psbV – Photosystem II extrinsic protein V in Phaeodactylum tricornutum

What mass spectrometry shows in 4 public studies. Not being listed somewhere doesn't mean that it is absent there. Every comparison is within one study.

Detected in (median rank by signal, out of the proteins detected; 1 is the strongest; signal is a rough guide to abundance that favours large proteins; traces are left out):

- cultured cells [rank 110 of 3100 (4 studies, 23 to 270)]
- cultured cells (Phaeodactylum tricornutum with Rhodophyticola sp.) [rank 270 of 4600 (1 study)]
- cultured cells (Phaeodactylum tricornutum with Marinobacter sp.) [rank 290 of 4300 (1 study)]